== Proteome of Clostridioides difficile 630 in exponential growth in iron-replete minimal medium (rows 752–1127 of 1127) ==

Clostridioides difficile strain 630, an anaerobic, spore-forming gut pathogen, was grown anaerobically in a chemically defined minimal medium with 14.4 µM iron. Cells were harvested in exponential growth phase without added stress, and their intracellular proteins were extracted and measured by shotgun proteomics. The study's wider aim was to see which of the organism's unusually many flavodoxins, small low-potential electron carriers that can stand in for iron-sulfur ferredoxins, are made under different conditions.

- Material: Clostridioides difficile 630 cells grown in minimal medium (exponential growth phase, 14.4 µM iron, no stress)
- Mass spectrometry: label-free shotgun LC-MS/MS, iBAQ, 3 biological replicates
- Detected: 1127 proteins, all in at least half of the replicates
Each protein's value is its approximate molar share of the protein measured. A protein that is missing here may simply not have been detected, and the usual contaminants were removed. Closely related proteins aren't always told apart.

- CD630_27700 – Putative glycosyl transferase, group 1 — 40 ppm
- thiF – Thiamine biosynthesis protein ThiF — 39 ppm
- murE – UDP-N-acetylmuramoyl-L-alanyl-D-glutamate--2,6-diaminopimelate ligase — 39 ppm
- CD630_00080 – DUF948 domain-containing protein — 39 ppm
- CD630_04060 – Putative tRNA (Uracil-5-)-methyltransferase — 38 ppm
- ftsH2 – ATP-dependent zinc metalloprotease FtsH — 38 ppm
- ispG – 4-hydroxy-3-methylbut-2-en-1-yl diphosphate synthase (flavodoxin) — 38 ppm
- CD630_17590 – Methyltransferase domain protein — 38 ppm
- cwp12 – Cell wall binding protein cwp12 — 38 ppm
- CD630_29990 – ABC-type transport system, iron-family extracellular solute-binding protein — 38 ppm
- CD630_13330 – Putative phage tyrosine recombinase — 38 ppm
- CD630_34490 – Putative phosphosugar isomerase putative tagatose-6-phosphate ketose/aldose isomerase AgaS — 38 ppm
- CD630_28460 – DUF4004 family protein — 37 ppm
- exoA – Exodeoxyribonuclease — 37 ppm
- cooS – Carbon monoxide dehydrogenase — 37 ppm
- CD630_11350 – Putative SH3-domain protein — 36 ppm
- hydA – Iron hydrogenase — 36 ppm
- flhF – Flagellar biosynthesis regulator FlhF (Flagella-associated GTP-binding protein) — 36 ppm
- argH – Argininosuccinate lyase — 36 ppm
- mutS2 – Endonuclease MutS2 — 36 ppm
- CD630_27970 – Putative calcium-binding adhesion protein — 36 ppm
- CD630_21490 – Putative vancomycin resistance protein, vanW family — 36 ppm
- hemC – Porphobilinogen deaminase — 36 ppm
- CD630_05770 – Hydrolase — 36 ppm
- ggt – Gamma-glutamyltranspeptidase — 36 ppm
- CD630_26140 – DegV family protein — 35 ppm
- CD630_05280 – Peptidase M20 domain-containing protein 2 — 35 ppm
- hflX – GTPase HflX — 35 ppm
- mreC – Cell shape-determining protein MreC — 35 ppm
- CD630_02270 – DUF327 family protein — 35 ppm
- lexA – LexA repressor — 35 ppm
- CD630_09960 – SpoOJ/ParA/ParB/repB family protein — 34 ppm
- proP – Putative Xaa-Pro dipeptidase — 34 ppm
- CD630_17770 – Putative arsenate reductase — 34 ppm
- CD630_34650 – Uncharacterized CBS domain protein — 34 ppm
- CD630_26390 – Polyphenol oxidase — 34 ppm
- CD630_07270 – Bifunctional carbon monoxide dehydrogenase/acetyl-CoA synthase, methyltransferase subunit — 34 ppm
- CD630_23050 – Putative pilin protein — 34 ppm
- mgtA – Magnesium-transporting ATPase, P-type 1 Tn916-like, CTn7-Orf7 — 34 ppm
- aroB – 3-dehydroquinate synthase — 34 ppm
- CD630_13860 – Putative allophanate hydrolase subunit 1 — 34 ppm
- pabB – Para-aminobenzoate synthase component I — 34 ppm
- CD630_11310 – Putative solute-binding lipoprotein — 33 ppm
- mtlD – Mannitol-1-phosphate 5-dehydrogenase — 33 ppm
- CD630_24120 – Putative transcriptional repressor ccpn — 33 ppm
- CD630_13300 – DNA helicase — 33 ppm
- CD630_21060 – Putative ATP-dependent RNA helicase — 33 ppm
- iscR – Transcriptional regulator, Rrf2 family (Transcriptional regulator of cysteine biosynthesis) — 33 ppm
- CD630_10610 – 37-kD nucleoid-associated bacterial protein — 33 ppm
- CD630_28570 – Putative hydrolase, HAD superfamily, IA subfamily — 33 ppm
- ispE – 4-diphosphocytidyl-2-C-methyl-D-erythritol kinase — 33 ppm
- CD630_08810 – Band 7 domain-containing protein — 33 ppm
- CD630_35830 – Transcriptional regulator, MerR family — 32 ppm
- ribD – Riboflavin biosynthesis protein RibD — 32 ppm
- CD630_07140 – Tetratricopeptide repeat protein — 32 ppm
- CD630_12150 – Putative thiamine diphosphokinase — 32 ppm
- CD630_04520 – Putative hydrolase, NUDIX family — 32 ppm
- CD630_36460 – Transcriptional regulator, GntR family — 32 ppm
- CD630_36080 – ABC-type transport system, ATP-binding protein — 31 ppm
- CD630_01880 – 2-dehydropantoate 2-reductase — 31 ppm
- cwp16 – Putative N-acetylmuramoyl-L-alanine amidase,autolysin cwp16 — 31 ppm
- CD630_16420 – Uncharacterized protein — 31 ppm
- effR – Transcriptional regulator, MarR family — 31 ppm
- CD630_05670 – DegV family protein — 31 ppm
- rlmN – Probable dual-specificity RNA methyltransferase RlmN — 30 ppm
- CD630_33650 – Putative diguanylate kinase signaling protein — 30 ppm
- CD630_35490 – DNA polymerase III, delta prime subunit — 30 ppm
- CD630_03090 – Putative hydrolase, HAD superfamily, subfamily IB — 30 ppm
- CD630_23820 – Putative pyridoxal phosphate-dependent transferase — 30 ppm
- CD630_02950 – Putative iron-sulfur-binding protein — 30 ppm
- minC – Probable septum site-determining protein MinC — 30 ppm
- CD630_23980 – Putative 2-thiocytidine tRNA biosynthesis protein TtcA — 30 ppm
- CD630_36410 – Oxo-acid lyase — 30 ppm
- CD630_13960 – Putative amino acid amidase — 30 ppm
- CD630_32840 – Serine protease, HrtA family — 30 ppm
- CD630_16860 – Transcriptional regulator, repressor-like — 30 ppm
- fliL – Flagellar protein FliL — 30 ppm
- glmU – Bifunctional protein GlmU — 30 ppm
- potD – ABC-type transport system,spermidine/putrescine solute-binding protein — 30 ppm
- mnmG – tRNA uridine 5-carboxymethylaminomethyl modification enzyme MnmG — 29 ppm
- CD630_10080 – S1 rna binding domain protein — 29 ppm
- CD630_13110 – Putative rna-binding protein — 29 ppm
- aroD – 3-dehydroquinate dehydratase — 29 ppm
- icd – Isocitrate dehydrogenase NAD-dependent — 29 ppm
- CD630_33331 – Putative conjugative transposon protein Tn916-like, CTn6-Orf10 — 29 ppm
- CD630_01830 – Putative cell wall hydrolase — 28 ppm
- fliM – Flagellar motor switch protein FliM — 28 ppm
- mtnN – 5-methylthioadenosine/S-adenosylhomocysteine nucleosidase — 28 ppm
- CD630_25090 – Putative glycoside hydrolase, family 4 — 28 ppm
- CD630_18930 – Putative oligonucleotide binding regulator — 28 ppm
- mreB1 – Rod shape-determining protein MreB — 28 ppm
- CD630_35470 – Putative methyltransferase — 28 ppm
- CD630_16960 – Sodium:alanine symporter — 27 ppm
- cbiT – Cobalt-precorrin-6Y C(15)-methyltransferase — 27 ppm
- miaA – tRNA dimethylallyltransferase — 27 ppm
- mutS – DNA mismatch repair protein MutS — 27 ppm
- CD630_34560 – 5-formyltetrahydrofolate cyclo-ligase — 27 ppm
- CD630_33980 – Putative hydrolase, NUDIX family — 27 ppm
- manC – Putative mannose-1-phosphate guanylyltransferase — 27 ppm
- CD630_01700 – ABC-type transport system, ATP-binding protein — 27 ppm
- fbpA – Fibronectin-binding protein A — 26 ppm
- opuCA – ABC-type transport system, glycine betaine/carnitine/choline ATP-binding protein — 26 ppm
- CD630_02300 – Putative flagellar biosynthesis protein — 26 ppm
- CD630_25010 – Putative hydrolase, HAD superfamily, IIB subfamily — 26 ppm
- fliF – Flagellar M-ring protein — 26 ppm
- CD630_13250 – Putative tRNA 2-selenouridine synthase,selenophosphate-dependent Rhodanese-like domain protein — 26 ppm
- CD630_01450 – Putative S1 RNA-binding domain-containing protein — 26 ppm
- CD630_24770 – Phosphatidylglycerol lysyltransferase C-terminal domain-containing protein — 26 ppm
- CD630_28660 – Putative modulator of DNA gyrase, peptidase U62 — 26 ppm
- bglA3 – 6-phospho-beta-glucosidase, bglA3 — 25 ppm
- CD630_12190 – DUF3866 family protein — 25 ppm
- CD630_16880 – Two-component response regulator — 25 ppm
- CD630_27900 – Putative LmbE-like deacetylase — 25 ppm
- CD630_04870 – Putative carbon-nitrogen hydrolase — 25 ppm
- ispF – 2-C-methyl-D-erythritol 2,4-cyclodiphosphate synthase — 25 ppm
- fdhF – Formate dehydrogenase-H (Selenocysteine) — 25 ppm
- CD630_01460 – Putative hydrolase — 25 ppm
- CD630_09770 – Putative phage protein — 25 ppm
- CD630_17080 – Rela/spot domain protein — 25 ppm
- CD630_17490 – Putative 2-hydroxyacyl-CoA dehydratase — 25 ppm
- CD630_28550 – Putative NAD(P)-binding oxidoreductase — 25 ppm
- CD630_18980 – Putative phage-related cell wall hydrolase (Endolysin) — 25 ppm
- CD630_25230 – Putative hydrolase — 24 ppm
- cwp84 – Cell surface protein cwp84 — 24 ppm
- recX – Regulatory protein RecX — 24 ppm
- racX – Putative aspartate racemase RacX — 24 ppm
- CD630_05880 – Uncharacterized protein — 24 ppm
- folE – GTP cyclohydrolase 1 — 24 ppm
- rpoN – RNA polymerase sigma-54 factor — 24 ppm
- CD630_20650 – Transcriptional regulator, beta-lactams repressor — 24 ppm
- CD630_28670 – Putative regulatory protease, U62 family — 24 ppm
- CD630_07850 – ABC-type transport system, ATP-binding protein — 24 ppm
- CD630_08650 – Putative ADP-ribose binding protein — 23 ppm
- CD630_34970 – Bifunctional protein — 23 ppm
- CD630_26850 – Putative sporulation stage II, protein E — 23 ppm
- pepA – Probable cytosol aminopeptidase — 23 ppm
- rsgA – Small ribosomal subunit biogenesis GTPase RsgA — 23 ppm
- CD630_33250 – Iron-sulfur cluster-binding protein — 23 ppm
- CD630_27040 – Putative permease — 23 ppm
- CD630_01760 – Putative oxidoreductase, NAD/FAD binding subunit — 22 ppm
- spo0J – Stage 0 sporulation protein J, site-specific DNA-binding protein — 22 ppm
- CD630_07610 – Putative ATP-dependent RNA helicase — 22 ppm
- bglA4 – 6-phospho-beta-glucosidase, bglA4 — 22 ppm
- CD630_28470 – Polymer-forming cytoskeletal — 22 ppm
- sip3 – Signal peptidase I — 22 ppm
- CD630_12110 – Acetyltransferase CD1211 — 22 ppm
- CD630_26680 – Transcription antiterminator, licT family — 21 ppm
- rnz – Ribonuclease Z — 21 ppm
- ligA – DNA ligase — 21 ppm
- CD630_18650 – Putative DNA recombination protein Tn1549-like,CTn5-Orf24 — 21 ppm
- cysE – Serine acetyltransferase — 21 ppm
- cwp20 – Putative cell surface protein putative penicillin-binding protein cwp20 — 21 ppm
- stk – Putative serine/threonine-protein kinase and phosphatase — 20 ppm
- CD630_23770 – Putative hydrolase, NUDIX family — 20 ppm
- aroF – Phospho-2-dehydro-3-deoxyheptonate aldolase — 20 ppm
- rnmV – Ribonuclease M5 — 20 ppm
- mnmA – tRNA-specific 2-thiouridylase MnmA — 20 ppm
- CD630_07300 – Putative iron-sulfur protein — 20 ppm
- npdA – NAD-dependent protein deacetylase — 20 ppm
- CD630_21650 – Transcriptional regulator, HTH-type — 20 ppm
- CD630_20560 – Putative membrane protein — 19 ppm
- feoB2 – Ferrous iron transport protein B — 19 ppm
- metI – ABC-type transport system, methionine-specific permease — 19 ppm
- obg – GTPase Obg — 19 ppm
- ecfA2 – Energy-coupling factor transporter ATP-binding protein EcfA2 — 19 ppm
- CD630_18080 – Pyridoxal-dependent decarboxylase, group IV decarboxylase family — 19 ppm
- cdd – Cytidine deaminase — 19 ppm
- CD630_12080 – Putative RNA-binding S4-domain protein — 19 ppm
- truA2 – tRNA pseudouridine synthase A — 19 ppm
- ribC – Riboflavin biosynthesis protein — 18 ppm
- topA – DNA topoisomerase 1 — 18 ppm
- CD630_14050 – ABC-type transport system, ATP-binding protein — 18 ppm
- CD630_26150 – Transcriptional regulator, TetR family — 18 ppm
- CD630_33570 – Putative protease/amidase — 18 ppm
- CD630_15760 – Putative esterase, SGNH hydrolase-type — 17 ppm
- msrAB – Multifunctional fusion protein — 17 ppm
- CD630_21230 – Putative multiprotein-complex assembly TPR repeat-containing protein — 17 ppm
- rnr – Ribonuclease R — 17 ppm
- CD630_24760 – Gnat family acetyltransferase — 17 ppm
- CD630_06480 – Transcriptional regulator, GntR family — 17 ppm
- cbiE – Cobalt-precorrin-6Y C(5)-methyltransferase (Cobalt-precorrin-6 methyltransferase) (Cobalt-precorrin-6Y methylase) — 17 ppm
- apt – Adenine phosphoribosyltransferase — 17 ppm
- CD630_04920 – PTS system, mannose/fructose/sorbose IIB component — 17 ppm
- potB – ABC-type transport system,spermidine/putrescine permease — 17 ppm
- CD630_24560 – ABC-type transport system, sugar-family ATP-binding protein — 16 ppm
- tuaG – Putative glycosyl transferase, family 2 — 16 ppm
- flgK – Flagellar hook-associated protein 1 — 16 ppm
- speA – Arginine decarboxylase — 16 ppm
- CD630_07280 – Bifunctional carbon monoxide dehydrogenase/acetyl-CoA synthase, subunit alpha/beta — 16 ppm
- ecfA1 – Energy-coupling factor transporter ATP-binding protein EcfA1 — 16 ppm
- ssuA – ABC-type transport system,alkanesulfonates-family extracellular solute-binding protein — 16 ppm
- bglF5 – PTS system, beta-glucoside-specific IIABC component, bglF5 — 16 ppm
- CD630_33210 – DUF3786 domain-containing protein — 16 ppm
- add – Adenosine deaminase — 16 ppm
- CD630_21140 – Two-component response regulator — 16 ppm
- sucD – Succinate-semialdehyde dehydrogenase (NAD(P)+) — 16 ppm
- mltG – Endolytic murein transglycosylase — 16 ppm
- CD630_21270 – Putative exported protein — 16 ppm
- folD – Bifunctional protein FolD — 16 ppm
- CD630_12800 – Fe-s iron-sulfur cluster assembly protein, nifu family — 16 ppm
- CD630_11220 – Transcriptional regulator, RmlC-type — 15 ppm
- CD630_12850 – Putative pre-16S rRNA nuclease — 15 ppm
- CD630_24470 – Putative histidine triad (HIT) protein — 15 ppm
- mnmE – tRNA modification GTPase MnmE — 15 ppm
- CD630_36040 – Nad dependent epimerase/dehydratase family protein — 15 ppm
- CD630_13560 – Putative CBS domain-containing protein — 15 ppm
- queA – S-adenosylmethionine:tRNA ribosyltransferase-isomerase — 14 ppm
- selB – Selenocysteinyl-tRNA-specific translation factor — 14 ppm
- CD630_29720 – Uncharacterized protein — 14 ppm
- CD630_28280 – Aminotransferase — 14 ppm
- rsmH – Ribosomal RNA small subunit methyltransferase H — 14 ppm
- CD630_20580 – DUF2140 family protein — 14 ppm
- CD630_36180 – PhnB-like domain-containing protein — 14 ppm
- CD630_16180 – ABC-type transport system, multidrug-family ATP-binding protein — 14 ppm
- CD630_07430 – Transcriptional regulator, DeoR family — 14 ppm
- CD630_23110 – ABC-type transport system, molybdenum-like extracellular solute-binding protein — 14 ppm
- ftsK – DNA FtsK/SpoIIIE translocase — 14 ppm
- mutL – DNA mismatch repair protein MutL — 14 ppm
- glsA – Glutaminase — 14 ppm
- hisK – Histidinol-phosphatase — 14 ppm
- ispH – 4-hydroxy-3-methylbut-2-enyl diphosphate reductase — 14 ppm
- CD630_18600 – Putative conjugative transposon protein DUF1016 family, Tn1549-like, CTn5-Orf18 — 14 ppm
- relA – GTP pyrophosphokinase (RelA/SpoT) — 14 ppm
- cobQ – Cobyric acid synthase — 13 ppm
- CD630_14360 – Putative hydrolase — 13 ppm
- hisD – Histidinol dehydrogenase — 13 ppm
- CD630_30050 – Transcriptional regulator, IclR family — 13 ppm
- CD630_07810 – Putative penicillin-binding protein — 13 ppm
- CD630_08370 – Putative nitroreductase — 13 ppm
- motB – Flagellar motor rotation protein MotB (Chemotaxis protein MotB) — 13 ppm
- topB2 – DNA topoisomerase 3 — 13 ppm
- CD630_13910 – Putative hydrolase, CocE/NonD family — 13 ppm
- hpdB – 4-hydroxyphenylacetate decarboxylase glycyl radical subunit — 13 ppm
- mtlF – PTS system, mannitol-specific, EIIA component — 13 ppm
- pflE – Pyruvate formate-lyase (Activating enzyme) — 12 ppm
- uvrA – UvrABC system protein A — 12 ppm
- CD630_33480 – MBL fold metallo-hydrolase — 12 ppm
- CD630_18100 – Transcriptional regulator, beta-lactams repressor — 12 ppm
- CD630_07250 – Bifunctional carbon monoxide dehydrogenase/acetyl-CoA synthase, subunit delta — 12 ppm
- CD630_00190 – Putative glycosyl transferase — 12 ppm
- ssuA2 – ABC-type transport system, sulfonate-family extracellular solute-binding protein — 12 ppm
- CD630_07240 – Bifunctional carbon monoxide dehydrogenase/acetyl-CoA synthase,nickel-inserting subunit — 12 ppm
- CD630_14680 – Putative iron-sulfur protein — 12 ppm
- CD630_09580 – Putative phage protein — 12 ppm
- CD630_14380 – Putative TPR repeat-containing protein — 12 ppm
- ldh – L-lactate dehydrogenase — 12 ppm
- CD630_16870 – Putative lipoprotein — 11 ppm
- CD630_23360 – Putative toxic anion resistance protein — 11 ppm
- CD630_03440 – Putative beta-lactamase-like protein — 11 ppm
- cwp9 – Cell wall binding protein cwp9 — 11 ppm
- CD630_12580 – Ribosome biogenesis GTPase A — 11 ppm
- xylA – Xylose isomerase — 11 ppm
- cwp7 – Cell wall binding protein cwp7 — 11 ppm
- garK – Glycerate kinase — 11 ppm
- fchA – Methenyltetrahydrofolate cyclohydrolase (5,10-methenyltetrahydrofolate 5-hydrolase) — 11 ppm
- CD630_13940 – Putative NAD(P)-binding oxidoreductase,GFO/IDH/MOCA family — 11 ppm
- dxs – 1-deoxy-D-xylulose-5-phosphate synthase — 11 ppm
- CD630_11480 – Putative penicillin-binding protein with a N-terminal TonB-box — 11 ppm
- CD630_34500 – Putative oxidoreductase with NAD(P)-binding Rossmann-fold domain — 10 ppm
- CD630_17310 – Putative acetyltransferase — 10 ppm
- prdR – Transcriptional regulator, sigma-54-dependent — 10 ppm
- CD630_25110 – Transcription antiterminator, PTS operon regulator — 10 ppm
- atpB – V-type ATP synthase beta chain — 10 ppm
- hom1 – Homoserine dehydrogenase — 9.9 ppm
- CD630_31830 – Putative peptidase, M20 family — 9.8 ppm
- bglG2 – Transcription antiterminator, PTS operon regulator, bglG2 — 9.7 ppm
- acd – Acd — 9.7 ppm
- cbiO – ABC transporter ATP-binding protein — 9.6 ppm
- CD630_21630 – Putative alanyl-tRNA synthetase — 9.6 ppm
- CD630_08940 – Putative iron-dependent hydrogenase — 9.5 ppm
- CD630_08420 – Uncharacterized protein — 9.4 ppm
- CD630_18130 – DUF1653 domain-containing protein — 9.4 ppm
- CD630_22830 – Transcription antiterminator, PTS operon regulator — 9.3 ppm
- bcp – Putative thiol peroxidase — 9.2 ppm
- CD630_31490 – DNA helicase — 9.2 ppm
- recN – DNA repair protein RecN — 9.1 ppm
- pcrA – DNA helicase — 9.1 ppm
- aroC – Chorismate synthase — 8.9 ppm
- CD630_22350 – Transcriptional regulator, RpiR family — 8.9 ppm
- CD630_08760 – ABC-type transport system, sugar-family extracellular solute-binding protein — 8.9 ppm
- dpaL1 – Diaminopropionate ammonia-lyase — 8.9 ppm
- CD630_02910 – Putative peptidase, M20A family — 8.9 ppm
- CD630_08290 – Putative metallo-beta-lactamase superfamily protein — 8.8 ppm
- nagA – N-acetylglucosamine-6-phosphate deacetylase (GlcNAc 6-P deacetylase) — 8.8 ppm
- acoL – Dihydrolipoyl dehydrogenase — 8.8 ppm
- CD630_36100 – Putative glyoxalase — 8.6 ppm
- CD630_17610 – Putative phenazine biosynthesis PhzC/PhzF protein — 8.5 ppm
- CD630_36510 – Putative metallo-beta-lactamase-like hydrolase — 8.4 ppm
- CD630_27660 – Transcriptional regulator, LytR family — 8.3 ppm
- CD630_27760 – Putative glycosyl transferase, family 2 — 8.2 ppm
- CD630_05210 – Two-component response regulator — 8.2 ppm
- CD630_18150 – Uncharacterized protein — 8.1 ppm
- fliI – ATP synthase subunit beta FliI — 8.1 ppm
- dnaE – DNA polymerase III subunit alpha — 8.1 ppm
- CD630_21250 – Putative acetyltransferase — 8 ppm
- CD630_35050 – Putative twitching motility protein PilT — 7.8 ppm
- CD630_30260 – DUF2087 domain-containing protein — 7.6 ppm
- CD630_10790 – Transcriptional regulator, LysR family — 7.6 ppm
- dnaX – DNA polymerase III subunit gamma/tau — 7.6 ppm
- glpK2 – Glycerol kinase — 7.5 ppm
- CD630_13990 – Putative muramoyltetrapeptide carboxypeptidase,S66 family — 7.5 ppm
- CD630_22110 – ABC-type transport system, multidrug-family ATP-binding/permease — 7.4 ppm
- CD630_27510 – DUF4116 domain-containing protein — 7.4 ppm
- CD630_09990 – ABC-type transport system,nitrate/sulfonate/taurine extracellular solute-binding protein — 7.3 ppm
- cooS1 – Carbon monoxide dehydrogenase — 7 ppm
- CD630_22100 – ABC-type transport system, multidrug-family ATP-binding/permease — 7 ppm
- abfD – Gamma-aminobutyrate metabolism dehydratase/isomerase [includes: 4-hydroxybutyryl-coa dehydratase vinylacetyl-coa-delta-isomerase] — 6.9 ppm
- mcsB – Protein-arginine kinase — 6.9 ppm
- stp – Putative phosphatase, 2C family — 6.9 ppm
- bioB1 – Biotin synthase — 6.8 ppm
- CD630_21900 – Cyclomaltodextrinase (Maltogenic alpha-amylase) (Cyclomaltodextrin dextrin-hydrolase (Decyclizing)) — 6.8 ppm
- gapN – Glyceraldehyde-3-phosphate dehydrogenase (NADP(+)) (GADPH) — 6.7 ppm
- CD630_20600 – Putative lipid kinase — 6.6 ppm
- prfB – Peptide chain release factor 2 — 6.5 ppm
- CD630_28230 – Transcriptional regulator — 6.5 ppm
- CD630_14560 – Putative SAM-dependent methyltransferase — 6.3 ppm
- radA – DNA repair protein RadA — 6.3 ppm
- CD630_25930 – ABC-type transport system,pristinamycin/multidrug-family ATP-binding protein — 6.2 ppm
- CD630_02100 – Putative hydrolase, HAD superfamily, subfamily IA — 6.2 ppm
- treA – Trehalose-6-phosphate hydrolase — 6.1 ppm
- cat2 – 4-hydroxybutyrate CoA transferase — 6.1 ppm
- CD630_26750 – Transcriptional regulator, LysR family — 6 ppm
- CD630_12490 – Putative radical SAM-superfamily protein — 5.9 ppm
- acnB – Aconitate hydratase (Citrate hydro-lyase) — 5.9 ppm
- CD630_27750 – Putative glycerophosphotransferase — 5.9 ppm
- CD630_07130 – Putative radical SAM domain-containing protein — 5.9 ppm
- flhA – Flagellar biosynthesis protein FlhA — 5.8 ppm
- CD630_27640 – Putative hydrolase, HAD superfamily, IIB subfamily — 5.7 ppm
- vncR – Two-component response regulator Tn1549-like,CTn5-Orf36 — 5.7 ppm
- CD630_24550 – Putative CRISPR-associated protein — 5.7 ppm
- uvrC – UvrABC system protein C — 5.6 ppm
- CD630_02820 – Putative PHP hydrolase — 5.6 ppm
- CD630_24540 – Type I-B CRISPR-associated protein Cas8b1/Cst1 — 5.5 ppm
- cwp66 – Cell surface protein cwp66 — 5.5 ppm
- CD630_18660 – DNA helicase — 5.5 ppm
- CD630_04970 – Putative conjugative transposon protein DUF961 family Tn5397, CTn3-Orf22 — 5.4 ppm
- CD630_05150 – D-alanyl-D-alanine carboxypeptidase, S11 peptidase family — 5.4 ppm
- CD630_36420 – Putative selenocysteine synthase — 5.4 ppm
- CD630_04020 – Transcriptional regulator, sigma-54-dependent — 5.2 ppm
- CD630_07260 – Bifunctional carbon monoxide dehydrogenase/acetyl-CoA synthase, delta subunit — 5.1 ppm
- CD630_21790 – Putative anaerobic dehydrogenase — 5.1 ppm
- glgB – 1,4-alpha-glucan branching enzyme — 5.1 ppm
- CD630_25150 – Aminotransferase — 5.1 ppm
- CD630_24020 – Putative cell wall hydrolase phosphatase-associated protein — 5 ppm
- CD630_17810 – Putative lipoprotein — 5 ppm
- CD630_07230 – Dihydrolipoyl dehydrogenase — 5 ppm
- CD630_31500 – MrfA-like Zn-binding domain-containing protein — 4.9 ppm
- CD630_24480 – Putative MiaB-like tRNA modifying enzyme — 4.9 ppm
- nnrD – Multifunctional fusion protein — 4.9 ppm
- CD630_22850 – Transcriptional regulator, GntR family — 4.8 ppm
- CD630_28260 – Putative oxidoreductase (Fad-binding domain) — 4.8 ppm
- rumA – 23S rRNA (Uracil-5-)-methyltransferase RumA (23S rRNA(M-5-U1939)-methyltransferase) — 4.3 ppm
- CD630_24740 – Putative DNA polymerase III, delta subunit — 4.2 ppm
- CD630_29970 – ABC-type transport system, iron-family ATP-binding protein — 4.2 ppm
- CD630_16380 – Putative component of 'biosynthetic module' domain-containing protein — 3.9 ppm
- CD630_00460 – Putative lipoate-protein ligase — 3.9 ppm
- cls1 – Cardiolipin synthase — 3.8 ppm
- CD630_22640 – Uncharacterized protein — 3.8 ppm
- CD630_08090 – DUF4116 domain-containing protein — 3.7 ppm
- CD630_28590 – Putative D-aminoacylase — 3.6 ppm
- CD630_17690 – Putative CoA enzyme activase — 3.4 ppm
- uvrB – UvrABC system protein B — 3.3 ppm
- recJ – Single-stranded-DNA-specific exonuclease — 3.2 ppm
- CD630_07030 – Putative peptidase, U32 family — 3.2 ppm
- smc – Chromosome partition protein Smc — 3 ppm
- CD630_31820 – Putative D-aminoacylase — 3 ppm
- sbcC – Nuclease SbcCD subunit C — 2.9 ppm
- tcdA – Toxin A — 2.8 ppm
- CD630_20760 – Chromosome segregation protein — 2.7 ppm
- glgP – Alpha-1,4 glucan phosphorylase — 2.7 ppm
- cheA – Chemotaxis protein CheA — 2.5 ppm
- nrdE – Ribonucleoside-diphosphate reductase — 2.3 ppm
- mfd – Transcription-repair-coupling factor — 1.9 ppm
- cwp13 – Putative cell wall binding protein cwp13 — 1.9 ppm
- recG – ATP-dependent DNA helicase RecG — 1.8 ppm
- cwp10 – Cell surface protein cwp10 — 1.3 ppm